**Sus scrofa HNRNPL Heterogeneous nuclear ribonucleoprotein L**

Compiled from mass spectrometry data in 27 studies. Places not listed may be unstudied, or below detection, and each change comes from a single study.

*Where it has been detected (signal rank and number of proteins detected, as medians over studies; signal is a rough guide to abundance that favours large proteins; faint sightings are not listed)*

  ileum	no. 94 of 3300 (1 study)
  peripheral blood mononuclear cells	no. 130 of 2800 (1 study)
  granulosa cells	no. 170 of 3700 (2 studies, 140 to 190)
  stomach fundus	no. 130 of 2400 (1 study)
  duodenum	no. 170 of 3500 (1 study)
  airway leukocytes	no. 150 of 2400 (1 study)
  pancreatic ductal organoids	no. 310 of 8300 (1 study)
  cecum	no. 230 of 3500 (1 study)
  jejunum	no. 240 of 3500 (1 study)
  lung	no. 270 of 4200 (2 studies, 180 to 360)
  lung lower lobe	no. 260 of 3200 (1 study)
  glomerulus	no. 180 of 1400 (1 study)
  IPEC-J2 cells	no. 220 of 2000 (1 study)
  IPEC-J2 cells (Sus scrofa with Salmonella enterica)	no. 230 of 2100 (1 study)
  lung upper lobe	no. 280 of 2900 (1 study)
  proximal colon	no. 340 of 3500 (1 study)
  pancreas	no. 490 of 6500 (2 studies, 350 to 630)
  endometrium	no. 490 of 5100 (1 study)
  lung	no. 550 of 4600 (1 study)
  breast	no. 380 of 2200 (1 study)
  anterior pituitary cells	no. 720 of 6400 (1 study)
  longissimus dorsi muscle	no. 760 of 5100 (1 study)
  distal colon	no. 610 of 3200 (1 study)
  liver	no. 710 of 3700 (2 studies, 630 to 790)
  cerebral cortex	no. 820 of 4600 (1 study)
  pituitary gland	no. 980 of 6400 (1 study)
  kidney	no. 780 of 3300 (1 study)
  caudate nucleus	no. 1100 of 5100 (1 study)
  heart left ventricle	no. 820 of 2400 (2 studies, 500 to 1200)
  vocal fold	no. 720 of 1600 (1 study)
  skeletal muscle	no. 1300 of 3000 (1 study)
  small intestine submucosa	no. 880 of 1300 (1 study)
  heart	no. 1300 of 2400 (1 study)

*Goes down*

  6 months vs 0 months old, large-body Lijiang pigs — longissimus dorsi muscle of large-body Lijiang pigs — 2.6-fold (n=3)
  6 months vs 0 months old, small-body Lijiang pigs — longissimus dorsi muscle of small-body Lijiang pigs — 2-fold (n=3)